== Cox6b2, Cytochrome c oxidase subunit 6B2 in Mus musculus ==

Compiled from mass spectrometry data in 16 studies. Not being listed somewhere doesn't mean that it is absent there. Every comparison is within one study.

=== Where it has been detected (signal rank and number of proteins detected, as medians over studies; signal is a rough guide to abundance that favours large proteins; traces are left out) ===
sperm; rank 120 of 4200 (3 studies, 40 to 410)
round spermatids; rank 130 of 5200 (1 study)
testis; rank 640 of 4400 (7 studies, 270 to 1800)
late 2-cell embryo; rank 2200 of 5200 (2 studies, 1500 to 2900)

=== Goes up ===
postnatal day 5 vs day 2 [oocytes isolated from mouse ovaries]: 1.8× (n=6)

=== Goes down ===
chronic hypoxia vs standard chow diet (normoxia) [right ventricle of adult mice]: 1.9× (n=4)
Tmem232 knockout vs wild type [sperm from the cauda epididymis of 8-week-old male mice]: 1.9× (n=3)
Mov10l1 conditional knockout vs littermate control [testes of adult mice]: 2.3× (n=5)